Rattus norvegicus Pm20d2 Xaa-Arg dipeptidase [D4AAB5]

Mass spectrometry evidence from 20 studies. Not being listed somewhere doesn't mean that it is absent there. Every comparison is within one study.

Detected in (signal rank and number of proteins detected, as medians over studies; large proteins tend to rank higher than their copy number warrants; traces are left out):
skeletal muscle; #890 of 3400 (1 study)
right ventricle; #2000 of 5300 (1 study)
left ventricle; #2000 of 5400 (1 study)
spinal cord; #2400 of 7100 (1 study)
heart left ventricle; #1700 of 3300 (4 studies, 1300 to 2000)
heart; #2000 of 4500 (6 studies, 1100 to 2300)
submandibular gland; #2000 of 4700 (1 study)
kidney; #3000 of 7300 (3 studies, 2600 to 3700)
left atrium; #2700 of 5600 (1 study)
right atrium; #2800 of 5700 (1 study)
prostate; #2400 of 3900 (1 study)
kidney tubules; #3600 of 5900 (1 study)
neurointermediate lobe of pituitary; #4500 of 7300 (2 studies, 4400 to 4500)
INS-1E cells; #5600 of 10000 (1 study)

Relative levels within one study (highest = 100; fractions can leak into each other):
skeletal muscle 100, kidney 19, testis 11, lung 4
fractions of INS-1E cells: cytoplasm 100, whole 36

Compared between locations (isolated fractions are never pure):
cytoplasm vs total lysate [Rattus norvegicus INS-1E cells]: 2.1× higher (n=3)
left atrium vs left ventricle [heart tissue of rats]: 1.9× lower (n=3)
leg muscle vs kidney [Rattus norvegicus]: 5.8× higher (n=4)